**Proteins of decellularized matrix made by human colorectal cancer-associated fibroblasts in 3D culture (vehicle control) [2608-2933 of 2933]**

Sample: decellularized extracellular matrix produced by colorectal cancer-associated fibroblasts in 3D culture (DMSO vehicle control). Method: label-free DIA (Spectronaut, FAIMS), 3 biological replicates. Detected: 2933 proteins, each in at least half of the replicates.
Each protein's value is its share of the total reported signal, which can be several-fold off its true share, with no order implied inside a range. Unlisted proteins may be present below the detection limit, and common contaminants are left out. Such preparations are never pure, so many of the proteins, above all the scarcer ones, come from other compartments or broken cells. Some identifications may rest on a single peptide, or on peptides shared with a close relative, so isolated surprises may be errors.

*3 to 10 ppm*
ABI1 Abl interactor 1	known location: cytoplasm and nucleus
ABRAXAS2 BRISC complex subunit Abraxas 2	known location: cytoplasm and nucleus
ACAA2 3-ketoacyl-CoA thiolase, mitochondrial	known location: mitochondrion
ACOX3 Peroxisomal acyl-coenzyme A oxidase 3	known location: peroxisome
ACSF2 Medium-chain acyl-CoA ligase ACSF2, mitochondrial	known location: mitochondrion
ACSS2 Acetyl-coenzyme A synthetase, cytoplasmic	known location: cytoplasm and cytosol
ADAM15 Disintegrin and metalloproteinase domain-containing protein 15	known location: endomembrane system and cell junction
ADAMTS9 A disintegrin and metalloproteinase with thrombospondin motifs 9	known location: secreted and extracellular space
ADARB1 Double-stranded RNA-specific editase 1	known location: nucleus and nucleolus
ADCY7 Adenylate cyclase type 7	known location: membrane
ADGRA2 Adhesion G protein-coupled receptor A2	known location: cell membrane and cell projection
ADGRE5 Adhesion G protein-coupled receptor E5	known location: cell membrane and secreted
ADSL Adenylosuccinate lyase
AGFG2 Arf-GAP domain and FG repeat-containing protein 2
AGPS Alkyldihydroxyacetonephosphate synthase, peroxisomal	known location: peroxisome
AKAP13 A-kinase anchor protein 13	known location: cytoplasm and cytosol
ANO1 Anoctamin-1	known location: apical cell membrane and presynapse
ANO10 Anoctamin-10	known location: cell membrane
ANTXR1 Anthrax toxin receptor 1	known location: cell membrane and cell projection
ARFGAP3 ADP-ribosylation factor GTPase-activating protein 3	known location: cytoplasm and Golgi
ARFGEF2 Brefeldin A-inhibited guanine nucleotide-exchange protein 2	known location: cytoplasm and membrane
ARL6IP5 PRA1 family protein 3	known location: endoplasmic reticulum and cell membrane
ARSJ Arylsulfatase J	known location: secreted
ATP11C Phospholipid-transporting ATPase IG	known location: cell membrane and endoplasmic reticulum
AXL Tyrosine-protein kinase receptor UFO	known location: cell membrane
BLMH Bleomycin hydrolase	known location: cytoplasm and cytoplasmic granule
BMP4 Bone morphogenetic protein 4	known location: secreted and extracellular space
BYSL Bystin	known location: cytoplasm and nucleus
CASP1 Caspase-1	known location: cytoplasm and cell membrane
CCDC47 PAT complex subunit CCDC47	known location: endoplasmic reticulum and rough endoplasmic reticulum membrane
CENPA Histone H3-like centromeric protein A	known location: nucleus and chromosome
CHCHD6 MICOS complex subunit MIC25	known location: mitochondrion
CHRDL1 Chordin-like protein 1	known location: secreted
CHUK Inhibitor of nuclear factor kappa-B kinase subunit alpha	known location: cytoplasm and nucleus
CLASP1 CLIP-associating protein 1	known location: cytoplasm and cytoskeleton
CLN6 Ceroid-lipofuscinosis neuronal protein 6	known location: endoplasmic reticulum
CNN1 Calponin-1
CNN3 Calponin-3
COG7 Conserved oligomeric Golgi complex subunit 7	known location: Golgi
COPE Coatomer subunit epsilon	known location: cytoplasm and Golgi
COX16 Cytochrome c oxidase assembly protein COX16 homolog, mitochondrial	known location: mitochondrion
CPA6 Carboxypeptidase A6	known location: secreted and extracellular space
CPN1 Carboxypeptidase N catalytic chain	known location: secreted and extracellular space
CRYBG3 Very large A-kinase anchor protein
CSRP2 Cysteine and glycine-rich protein 2	known location: nucleus
CSTB Cystatin-B	known location: cytoplasm and nucleus
CTSA Lysosomal protective protein	known location: lysosome
CTSG Cathepsin G	known location: cell membrane and cytoplasmic granule
CUL5 Cullin-5	known location: nucleus
CXXC1 CXXC-type zinc finger protein 1	known location: nucleus
DCHS1 Protocadherin-16	known location: cell membrane
DCTN2 Dynactin subunit 2	known location: cytoplasm and cytoskeleton
DDAH2 Putative hydrolase DDAH2	known location: cytoplasm and mitochondrion
DERPC Decreased expression in renal and prostate cancer protein	known location: nucleus
DHX16 Pre-mRNA-splicing factor ATP-dependent RNA helicase DHX16	known location: nucleus and nucleoplasm
DLG5 Disks large homolog 5	known location: cell junction and cell membrane
DNMT1 DNA (cytosine-5)-methyltransferase 1	known location: nucleus
DSC2 Desmocollin-2	known location: cell membrane and cell junction
DTNB Dystrobrevin beta	known location: cytoplasm and postsynaptic density
DYRK1A Dual specificity tyrosine-phosphorylation-regulated kinase 1A	known location: nucleus
EEA1 Early endosome antigen 1	known location: cytoplasm and early endosome membrane
EEF1B2 Elongation factor 1-beta
EFHD2 EF-hand domain-containing protein D2	known location: membrane raft
EML2 Echinoderm microtubule-associated protein-like 2	known location: cytoplasm and cytoskeleton
EML4 Echinoderm microtubule-associated protein-like 4	known location: cytoplasm and cytoskeleton
ENAH Protein enabled homolog	known location: cytoplasm and cytoskeleton
EPS8 Epidermal growth factor receptor kinase substrate 8	known location: cytoplasm and cell cortex
ERAP2 Endoplasmic reticulum aminopeptidase 2	known location: endoplasmic reticulum
ERCC3 General transcription and DNA repair factor IIH helicase/translocase subunit XPB	known location: nucleus
ERH Enhancer of rudimentary homolog	known location: nucleus
ERP44 Endoplasmic reticulum resident protein 44	known location: endoplasmic reticulum
EXOC3 Exocyst complex component 3	known location: cytoplasm and perinuclear region
EXOSC4 Exosome complex component RRP41	known location: cytoplasm and nucleus
FAM98B Protein FAM98B	known location: nucleus and cytoplasm
FASTK Fas-activated serine/threonine kinase	known location: mitochondrion
FERMT2 Fermitin family homolog 2	known location: cytoplasm and cell cortex
FLYWCH1 FLYWCH-type zinc finger-containing protein 1	known location: nucleus and chromosome
FN3KRP Ketosamine-3-kinase
FPGS Folylpolyglutamate synthase, mitochondrial	known location: mitochondrion and cytoplasm
FSTL3 Follistatin-related protein 3	known location: secreted and nucleus
FYN Tyrosine-protein kinase Fyn	known location: cytoplasm and nucleus
GDI2 Rab GDP dissociation inhibitor beta	known location: cytoplasm and membrane
GM2A Ganglioside GM2 activator	known location: lysosome
GMPS GMP synthase [glutamine-hydrolyzing]	known location: cytoplasm and cytosol
GREM2 Gremlin-2	known location: secreted
GSDME Gasdermin-E	known location: cell membrane and cytoplasm
GSTK1 Glutathione S-transferase kappa 1	known location: peroxisome
GSTO1 Glutathione S-transferase omega-1	known location: cytoplasm and cytosol
HAL Histidine ammonia-lyase
HCCS Holocytochrome c-type synthase	known location: mitochondrion and membrane
HERC5 E3 ISG15--protein ligase HERC5	known location: cytoplasm and perinuclear region
HIP1 Huntingtin-interacting protein 1	known location: cytoplasm and nucleus
HMGB1 High mobility group protein B1	known location: nucleus and chromosome
HPRT1 Hypoxanthine-guanine phosphoribosyltransferase	known location: cytoplasm
HSPA4 Heat shock 70 kDa protein 4	known location: cytoplasm
IDE Insulin-degrading enzyme	known location: cytoplasm and cytosol
IFIT2 Interferon-induced protein with tetratricopeptide repeats 2	known location: cytoplasm and endoplasmic reticulum
IL11RA Interleukin-11 receptor subunit alpha	known location: membrane and secreted
IMPA2 Inositol monophosphatase 2	known location: cytoplasm
IPO5 Importin-5	known location: cytoplasm and nucleus
ISOC2 Isochorismatase domain-containing protein 2	known location: cytoplasm and nucleus
KANK1 KN motif and ankyrin repeat domain-containing protein 1	known location: cytoplasm and cell cortex
L3HYPDH Trans-3-hydroxy-L-proline dehydratase
LTA4H Leukotriene A-4 hydrolase	known location: cytoplasm
MAN1B1 Endoplasmic reticulum mannosyl-oligosaccharide 1,2-alpha-mannosidase	known location: endoplasmic reticulum
MAPKBP1 Mitogen-activated protein kinase-binding protein 1	known location: cytoplasm and nucleus
MAVS Mitochondrial antiviral-signaling protein	known location: mitochondrion and peroxisome
MCRIP2 MAPK regulated corepressor interacting protein 2	known location: cytoplasm and stress granule
MDH1 Malate dehydrogenase, cytoplasmic	known location: cytoplasm and cytosol
MDN1 Midasin	known location: nucleus and nucleolus
MORC2 ATPase MORC2	known location: nucleus and cytoplasm
MPO Myeloperoxidase	known location: lysosome
MRE11 Double-strand break repair protein MRE11	known location: nucleus and chromosome
MROH1 Maestro heat-like repeat-containing protein family member 1	known location: lysosome
MTOR Serine/threonine-protein kinase mTOR	known location: lysosome and endoplasmic reticulum
MYO19 Unconventional myosin-XIX	known location: mitochondrion and cytoplasm
NAGK N-acetyl-D-glucosamine kinase
NANS N-acetylneuraminate-9-phosphate synthase
NAP1L1 Nucleosome assembly protein 1-like 1	known location: nucleus and melanosome
NCCRP1 F-box only protein 50	known location: cytoplasm
NDRG1 Protein NDRG1	known location: cytoplasm and cytosol
NFASC Neurofascin	known location: cell membrane and cell junction
NIBAN2 Protein Niban 2	known location: cytoplasm and cytosol
NME1 Nucleoside diphosphate kinase A	known location: cytoplasm and nucleus
NT5C2 Cytosolic purine 5'-nucleotidase	known location: cytoplasm and cytosol
NT5DC2 5'-nucleotidase domain-containing protein 2	known location: cytoplasm
OAS1 2'-5'-oligoadenylate synthase 1	known location: cytoplasm and mitochondrion
OSBP Oxysterol-binding protein 1	known location: cytoplasm and cytosol
P3H2 Prolyl 3-hydroxylase 2	known location: endoplasmic reticulum and sarcoplasmic reticulum
PARK7 Parkinson disease protein 7	known location: cell membrane and cytoplasm
PDE8A High affinity cAMP-specific and IBMX-insensitive 3',5'-cyclic phosphodiesterase 8A
PDGFRB Platelet-derived growth factor receptor beta	known location: cell membrane and cytoplasmic vesicle
PDIA6 Protein disulfide-isomerase A6	known location: endoplasmic reticulum and cell membrane
PDXK Pyridoxal kinase	known location: cytoplasm and cytosol
PEPD Xaa-Pro dipeptidase
PERP p53 apoptosis effector related to PMP-22	known location: cell junction and desmosome
PFAS Phosphoribosylformylglycinamidine synthase	known location: cytoplasm
PIGR Polymeric immunoglobulin receptor	known location: cell membrane and secreted
PLS3 Plastin-3	known location: cytoplasm
POF1B Protein POF1B	known location: cell junction and tight junction
POLG DNA polymerase subunit gamma-1	known location: mitochondrion
POLG2 DNA polymerase subunit gamma-2	known location: mitochondrion
PPIL2 RING-type E3 ubiquitin-protein ligase PPIL2	known location: nucleus
PRDX3 Thioredoxin-dependent peroxide reductase, mitochondrial	known location: mitochondrion and cytoplasm
PRPF19 Pre-mRNA-processing factor 19	known location: nucleus and nucleoplasm
PSAT1 Phosphoserine aminotransferase
PSMA5 Proteasome subunit alpha type-5	known location: cytoplasm and nucleus
PSMA6 Proteasome subunit alpha type-6	known location: cytoplasm and nucleus
PSMB6 Proteasome subunit beta type-6	known location: cytoplasm and nucleus
PSME2 Proteasome activator complex subunit 2
PTGS2 Prostaglandin G/H synthase 2	known location: microsome membrane and endoplasmic reticulum
PTMS Parathymosin
PTPN11 Tyrosine-protein phosphatase non-receptor type 11	known location: cytoplasm and nucleus
PTPN13 Tyrosine-protein phosphatase non-receptor type 13	known location: cytoplasm and cytoskeleton
PTPRD Receptor-type tyrosine-protein phosphatase delta	known location: membrane
PTPRF Receptor-type tyrosine-protein phosphatase F	known location: membrane
PTPRK Receptor-type tyrosine-protein phosphatase kappa	known location: cell junction and adherens junction
RAB9A Ras-related protein Rab-9A	known location: cell membrane and endoplasmic reticulum
RAI14 Ankycorbin	known location: cytoplasm and cytoskeleton
RASAL2 Ras GTPase-activating protein nGAP
RBM25 RNA-binding protein 25	known location: nucleus and cytoplasm
RICTOR Rapamycin-insensitive companion of mTOR	known location: cell membrane and endoplasmic reticulum
RNPEP Aminopeptidase B	known location: secreted
RPAP1 RNA polymerase II-associated protein 1	known location: nucleus
RPP38 Ribonuclease P protein subunit p38	known location: nucleus and nucleolus
SCARF2 Scavenger receptor class F member 2	known location: membrane
SCD Stearoyl-CoA desaturase	known location: endoplasmic reticulum
SCFD2 Sec1 family domain-containing protein 2
SCIN Scinderin	known location: cytoplasm and cytoskeleton
SCUBE3 Signal peptide, CUB and EGF-like domain-containing protein 3	known location: secreted and cell surface
SDC2 Syndecan-2	known location: membrane
SECTM1 Secreted and transmembrane protein 1	known location: cell membrane and secreted
SELENBP1 Methanethiol oxidase	known location: nucleus and cytoplasm
SEMA3D Semaphorin-3D	known location: secreted
SERPINB2 Plasminogen activator inhibitor 2	known location: cytoplasm and secreted
SERPINB7 Serpin B7	known location: cytoplasm
SERPINB8 Serpin B8	known location: cytoplasm
SETD1A Histone-lysine N-methyltransferase SETD1A	known location: nucleus and chromosome
SLIT2 Slit homolog 2 protein	known location: secreted
SLMAP Sarcolemmal membrane-associated protein	known location: cell membrane and sarcolemma
SMS Spermine synthase
SOD2 Superoxide dismutase [Mn], mitochondrial	known location: mitochondrion
SPAG9 C-Jun-amino-terminal kinase-interacting protein 4	known location: cytoplasm and perinuclear region
SSH3 Protein phosphatase Slingshot homolog 3	known location: cytoplasm and cytoskeleton
SSR3 Translocon-associated protein subunit gamma	known location: endoplasmic reticulum
ST3GAL1 CMP-N-acetylneuraminate-beta-galactosamide-alpha-2,3-sialyltransferase 1	known location: Golgi and secreted
ST7 Suppressor of tumorigenicity 7 protein	known location: membrane
SULF1 Extracellular sulfatase Sulf-1	known location: endoplasmic reticulum and Golgi
SUPT5H Transcription elongation factor SPT5	known location: nucleus
SV2A Synaptic vesicle glycoprotein 2A	known location: presynapse and cytoplasmic vesicle
TBC1D1 TBC1 domain family member 1	known location: nucleus
TCF25 Ribosome quality control complex subunit TCF25	known location: nucleus and cytoplasm
TELO2 Telomere length regulation protein TEL2 homolog	known location: cytoplasm and membrane
THOC6 THO complex subunit 6	known location: nucleus
TIMMDC1 Complex I assembly factor TIMMDC1, mitochondrial	known location: mitochondrion
TIPRL TIP41-like protein	known location: cytoplasm
TLN2 Talin-2	known location: cytoplasm and cell junction
TNFAIP2 Tumor necrosis factor alpha-induced protein 2
TRAFD1 TRAF-type zinc finger domain-containing protein 1
TRIM22 E3 ubiquitin-protein ligase TRIM22	known location: cytoplasm and nucleus
TRIM26 Tripartite motif-containing protein 26	known location: cytoplasm and nucleus
TUT7 Terminal uridylyltransferase 7	known location: cytoplasm
TXNIP Thioredoxin-interacting protein	known location: cytoplasm and nucleus
UBA6 Ubiquitin-like modifier-activating enzyme 6
UBA7 Ubiquitin-like modifier-activating enzyme 7	known location: cytoplasm and nucleus
UBR5 E3 ubiquitin-protein ligase UBR5	known location: nucleus and cytoplasm
UHRF1 E3 ubiquitin-protein ligase UHRF1	known location: nucleus
URB2 Unhealthy ribosome biogenesis protein 2 homolog	known location: nucleus and nucleolus
VAC14 Protein VAC14 homolog	known location: endosome membrane and microsome membrane
VAPA Vesicle-associated membrane protein-associated protein A	known location: endoplasmic reticulum and cell membrane
VAPB Vesicle-associated membrane protein-associated protein B/C	known location: endoplasmic reticulum
VPS13C Intermembrane lipid transfer protein VPS13C	known location: mitochondrion and lipid droplet
WASF2 Actin-binding protein WASF2	known location: cytoplasm and cytoskeleton
WDFY1 WD repeat and FYVE domain-containing protein 1	known location: early endosome
WDR25 WD repeat-containing protein 25
WNT2 Protein Wnt-2	known location: secreted and extracellular space
WNT7B Protein Wnt-7b	known location: secreted and extracellular space
WNT9A Protein Wnt-9a	known location: secreted and extracellular space
YIPF6 Protein YIPF6	known location: Golgi
YWHAQ 14-3-3 protein theta	known location: cytoplasm
ZC3H18 Zinc finger CCCH domain-containing protein 18	known location: nucleus
ZFPL1 Zinc finger protein-like 1	known location: Golgi

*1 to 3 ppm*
ACAT2 Acetyl-CoA acetyltransferase, cytosolic	known location: cytoplasm and cytosol
AKT2 RAC-beta serine/threonine-protein kinase	known location: cytoplasm and nucleus
ALAD Delta-aminolevulinic acid dehydratase	known location: cytoplasm and cytosol
ALDH3A1 Aldehyde dehydrogenase, dimeric NADP-preferring	known location: cytoplasm
ALKAL1 ALK and LTK ligand 1	known location: secreted and cell membrane
ANO6 Anoctamin-6	known location: cell membrane
ANXA3 Annexin A3
ARL3 ADP-ribosylation factor-like protein 3	known location: Golgi and cytoplasm
ATM Serine-protein kinase ATM	known location: nucleus and cytoplasmic vesicle
BCAT2 Branched-chain-amino-acid aminotransferase, mitochondrial	known location: mitochondrion
BPGM Bisphosphoglycerate mutase
CA3 Carbonic anhydrase 3	known location: cytoplasm
CALM1/CALM2/CALM3 Calmodulin-1	known location: cytoplasm and cytoskeleton
CAST Calpastatin
CNNM2 Metal transporter CNNM2	known location: cell membrane
CTSV Cathepsin L2	known location: lysosome
DBN1 Drebrin	known location: cytoplasm and cell projection
DCTD Deoxycytidylate deaminase
EGF Pro-epidermal growth factor	known location: membrane
EIF1AY/EIF1AX Eukaryotic translation initiation factor 1A, Y-chromosomal	known location: cytoplasm
EIF3M Eukaryotic translation initiation factor 3 subunit M	known location: cytoplasm
EIF5B Eukaryotic translation initiation factor 5B	known location: cytoplasm
EPPK1 Epiplakin	known location: cytoplasm and cytoskeleton
ERO1A ERO1-like protein alpha	known location: endoplasmic reticulum and Golgi
FBXL8 F-box/LRR-repeat protein 8
FBXO45 F-box/SPRY domain-containing protein 1	known location: secreted and postsynaptic cell membrane
FH Fumarate hydratase, mitochondrial	known location: mitochondrion and cytoplasm
FHL1 Four and a half LIM domains protein 1	known location: cytoplasm and nucleus
GDA Guanine deaminase
GLOD4 Glyoxalase domain-containing protein 4	known location: mitochondrion
GMPR2 GMP reductase 2
GPX3 Glutathione peroxidase 3	known location: secreted
HDGF Hepatoma-derived growth factor	known location: nucleus and cytoplasm
HGD Homogentisate 1,2-dioxygenase
HMGB2 High mobility group protein B2	known location: nucleus and chromosome
HMGN1 Non-histone chromosomal protein HMG-14	known location: nucleus and cytoplasm
HS3ST3B1/HS3ST3A1 Heparan sulfate glucosamine 3-O-sulfotransferase 3B1	known location: Golgi
IGLL5/IGLC1 Immunoglobulin lambda-like polypeptide 5	known location: secreted
IL36G Interleukin-36 gamma	known location: cytoplasm and secreted
ITGA4 Integrin alpha-4	known location: membrane
ITGB3 Integrin beta-3	known location: cell membrane and cell projection
LRP5 Low-density lipoprotein receptor-related protein 5	known location: membrane and endoplasmic reticulum
LXN Latexin	known location: cytoplasm
LY6D Lymphocyte antigen 6D	known location: cell membrane
MAP3K4 Mitogen-activated protein kinase kinase kinase 4	known location: cytoplasm and perinuclear region
MARCKS Myristoylated alanine-rich C-kinase substrate	known location: cell membrane and cytoplasm
MCAM Cell surface glycoprotein MUC18	known location: membrane
MDGA1 MAM domain-containing glycosylphosphatidylinositol anchor protein 1	known location: cell membrane
MMP9 Matrix metalloproteinase-9	known location: secreted and extracellular space
MRI1 Methylthioribose-1-phosphate isomerase	known location: nucleus and cytoplasm
NBEAL2 Neurobeachin-like protein 2	known location: endoplasmic reticulum
NCSTN Nicastrin	known location: membrane and cytoplasmic vesicle membrane
NEU2 Sialidase-2	known location: cytoplasm and cytosol
NTN3 Netrin-3	known location: secreted and extracellular space
NUDT5 ADP-sugar pyrophosphatase	known location: nucleus
PAFAH1B1 Platelet-activating factor acetylhydrolase IB subunit beta	known location: cytoplasm and cytoskeleton
PCNX3 Pecanex-like protein 3	known location: membrane
PEBP1 Phosphatidylethanolamine-binding protein 1	known location: cytoplasm
PGM2 Phosphopentomutase	known location: cytoplasm and cytosol
PIK3CB Phosphatidylinositol 4,5-bisphosphate 3-kinase catalytic subunit beta isoform	known location: cytoplasm and nucleus
PIR Pirin	known location: nucleus and cytoplasm
PLA2G4A Cytosolic phospholipase A2	known location: cytoplasm and Golgi
PLBD1 Phospholipase B-like 1	known location: lysosome
PLEKHA2 Pleckstrin homology domain-containing family A member 2	known location: cytoplasm and cell membrane
PRKCSH Glucosidase 2 subunit beta	known location: endoplasmic reticulum
PTGR1 Prostaglandin reductase 1	known location: cytoplasm
RBM12B RNA-binding protein 12B
REEP5 Receptor expression-enhancing protein 5	known location: endoplasmic reticulum and sarcoplasmic reticulum membrane
RIPOR3 RIPOR family member 3
RNASE7 Ribonuclease 7	known location: secreted
RSU1 Ras suppressor protein 1
S100A16 Protein S100-A16	known location: nucleus and nucleolus
S100A2 Protein S100-A2
SDR9C7 Short-chain dehydrogenase/reductase family 9C member 7	known location: cytoplasm
SEMG2 Semenogelin-2	known location: secreted
SERPINB13 Serpin B13	known location: cytoplasm
SERPINB6 Serpin B6	known location: cytoplasm
SETSIP/SET Protein SETSIP	known location: cytoplasm and nucleus
SFN 14-3-3 protein sigma	known location: cytoplasm and nucleus
SLPI Antileukoproteinase	known location: secreted
SNX12 Sorting nexin-12	known location: membrane
SOD1 Superoxide dismutase [Cu-Zn]	known location: cytoplasm and nucleus
SSB Lupus La protein	known location: nucleus
STMN1 Stathmin	known location: cytoplasm and cytoskeleton
TBCB Tubulin-folding cofactor B	known location: cytoplasm and cytoskeleton
THADA tRNA (32-2'-O)-methyltransferase regulator THADA
THBS4 Thrombospondin-4	known location: endoplasmic reticulum and sarcoplasmic reticulum
TMEM47 Transmembrane protein 47	known location: membrane and cell junction
TPT1 Translationally-controlled tumor protein	known location: cytoplasm
TRIM29 Tripartite motif-containing protein 29	known location: cytoplasm and lysosome
TRMT1L tRNA (guanine(27)-N(2))-dimethyltransferase	known location: nucleus and nucleolus
TSC1 Hamartin	known location: lysosome and cytoplasm
TXN2 Thioredoxin, mitochondrial	known location: mitochondrion
TXNDC17 Thioredoxin domain-containing protein 17	known location: cytoplasm
UBAC2 Ubiquitin-associated domain-containing protein 2	known location: endoplasmic reticulum
YOD1 Ubiquitin thioesterase OTU1	known location: cytoplasm

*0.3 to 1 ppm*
B2M Beta-2-microglobulin	known location: secreted and cell surface
GSTM1 Glutathione S-transferase Mu 1	known location: cytoplasm
GUSB Beta-glucuronidase	known location: lysosome
IVL Involucrin	known location: cytoplasm
LCN2 Neutrophil gelatinase-associated lipocalin	known location: secreted and cytoplasmic granule lumen
MATN4 Matrilin-4	known location: secreted
PLCB3 1-phosphatidylinositol 4,5-bisphosphate phosphodiesterase beta-3	known location: cytoplasm and membrane
PTMA Prothymosin alpha	known location: nucleus